**Adam19 – Disintegrin and metalloproteinase domain-containing protein 19 in Mus musculus**

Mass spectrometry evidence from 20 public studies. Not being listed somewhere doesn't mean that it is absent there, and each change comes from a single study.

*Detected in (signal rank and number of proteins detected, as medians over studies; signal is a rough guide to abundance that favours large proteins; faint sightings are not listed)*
• cerebrospinal fluid: #1300 of 2100 (2 studies, 1200 to 1400)
• blood myeloid cells: #2800 of 6000 (1 study)
• cytotoxic T cells: #3300 of 6000 (1 study)
• embryonic fibroblasts: #4500 of 8900 (2 studies, 3100 to 5900)
• MutuDC cells: #4100 of 6400 (1 study)
• NIH-3T3 cells: #4800 of 6800 (1 study)
• T cells: #5000 of 7400 (1 study)
• CD8+ T cells: #5100 of 7700 (1 study)

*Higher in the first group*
• L3-5 dorsal root ganglia of 12-week-old male mice | spared nerve injury vs sham, 7 days after surgery | 1.5x (n=6)
• MutuDC dendritic cell line from mouse | bafilomycin A1 vs mock | 3.3x (n=3)
• in vitro differentiated Th17 cells from mouse | activin A vs control | 1.5x (n=6)

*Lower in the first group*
• secreted proteins in concentrated culture supernatant of mouse 9091 pancreatic cancer cells | trametinib plus nintedanib (3 days) vs untreated | 14x (n=3)
• secreted proteins in concentrated culture supernatant of mouse 9091 pancreatic cancer cells | trametinib plus nintedanib (7 days) vs untreated | 39x (n=3)
• single pre-implantation mouse embryos | FOXO inhibitor vs none, both under mTOR inhibitor for 2 days | 1.6x (n=5)
• single pre-implantation mouse embryos | FOXO inhibitor vs none, both under mTOR inhibitor for 5 days | 2.2x (n=4)
• in vitro activated cytotoxic T lymphocytes from mouse, maintained in IL-2 | Usp30 knockout vs wild type, IL-2 maintained | 2.5x (n=4)
• in vitro activated cytotoxic T lymphocytes from mouse, maintained in IL-2 | Usp30 knockout vs wild type, both restimulated with anti-CD3 for 4.5 h plus cycloheximide | 1.7x (n=4)
• in vitro activated cytotoxic T lymphocytes from mouse, maintained in IL-2 | 4.5 h anti-CD3 restimulation vs IL-2 only, wild type | 1.8x (n=4)
• mouse embryonic stem cells (E14TG2a) differentiated towards epiblast-like cells | 72 h of epiblast-like cell induction vs untreated | quantified only in 0 min (n=4)
• MutuDC dendritic cell line from mouse | CpG vs mock | 12x (n=3)

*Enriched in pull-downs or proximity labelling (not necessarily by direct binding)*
• anti-HA lysosome immunoprecipitates from mouse Neuro-2a neuroblastoma cells | TMEM192-3xHA anti-HA LysoIP vs untagged background, cells expressing human APOE4 | 350x (n=3)

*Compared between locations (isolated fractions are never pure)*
• Mus musculus T-cell blasts | TIS vs parental cell lysate | 13x higher (n=3)

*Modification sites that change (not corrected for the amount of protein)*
• S804 phosphorylation (O35674): mouse embryonic stem cells (E14TG2a) differentiated towards epiblast-like cells | 72 h of epiblast-like cell induction vs untreated | quantified only in 0 min (n=4)
• S820 phosphorylation (O35674): mouse embryonic stem cells (E14TG2a) differentiated towards epiblast-like cells | 72 h of epiblast-like cell induction vs untreated | quantified only in 0 min (n=4)
• S820 phosphorylation (O35674): hippocampus of adult male C57BL/6N mice | pilocarpine-induced status epilepticus vs mock treatment, both 24 h after, diazepam given to both | 1.8x higher (n=4)
• T781 phosphorylation (O35674): mouse NIH3T3 cell clones stably expressing human Erk1 | day 3 vs day 1 after plating, Erk1 R84H | 2.2x lower (n=3)